# Mrpl28 (Large ribosomal subunit protein bL28m) in Rattus norvegicus

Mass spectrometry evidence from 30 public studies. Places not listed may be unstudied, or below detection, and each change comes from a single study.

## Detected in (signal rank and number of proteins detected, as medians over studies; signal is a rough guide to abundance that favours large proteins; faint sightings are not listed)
- R28 cells — no. 930 of 4200 (1 study)
- kidney tubules — no. 1300 of 5900 (1 study)
- glomerulus — no. 1600 of 6200 (1 study)
- right ventricle — no. 1600 of 5300 (1 study)
- heart left ventricle — no. 1300 of 3300 (4 studies, 320 to 2000)
- left ventricle — no. 1800 of 5400 (1 study)
- INS-1E cells — no. 2900 of 10000 (1 study)
- INS-1 cells — no. 2100 of 5000 (1 study)
- primitive heart tube — no. 2500 of 7100 (1 study)
- right atrium — no. 2300 of 5700 (1 study)
- spinal cord — no. 2700 of 7100 (1 study)
- heart primordium — no. 2800 of 7200 (1 study)
- left atrium — no. 2500 of 5600 (1 study)
- kidney — no. 3000 of 7600 (2 studies, 2600 to 3300)
- heart — no. 2300 of 4600 (5 studies, 1100 to 2900)
- atrial cardiomyocytes — no. 2400 of 4400 (1 study)
- bone marrow mesenchymal stromal cells — no. 3100 of 7300 (1 study)
- NR8383 cells — no. 2900 of 6000 (1 study)
- frontal cortex — no. 3100 of 6700 (1 study)
- liver — no. 3000 of 5900 (2 studies, 2900 to 3100)
- cardiomyocytes — no. 2800 of 4700 (2 studies, 2300 to 3400)
- neurointermediate lobe of pituitary — no. 3700 of 7400 (2 studies, 3400 to 4000)
- cultured neuronal cells — no. 3600 of 6300 (1 study)
- hippocampus — no. 4800 of 8500 (2 studies, 4600 to 4900)

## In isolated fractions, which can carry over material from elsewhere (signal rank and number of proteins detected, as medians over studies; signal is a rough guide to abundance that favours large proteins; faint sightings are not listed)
- INS-1E cells, membranes — no. 1700 of 9300 (1 study)

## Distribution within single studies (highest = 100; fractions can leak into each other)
- right ventricle 100, left ventricle 84, right atrium 48, left atrium 45
- fractions of INS-1E cells: membranes 100, whole 51, nucleus 48

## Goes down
- neonatal rat ventricular myocytes in culture | Tbx18 transduction vs GFP transduction | 1.3x (n=5)

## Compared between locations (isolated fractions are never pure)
- Rattus norvegicus INS-1E cells | membrane fraction vs total lysate | 1.6x higher (n=3)
- heart tissue of rats | left atrium vs left ventricle | 1.8x lower (n=3)
- heart tissue of rats | right atrium vs right ventricle | 2.1x lower (n=3)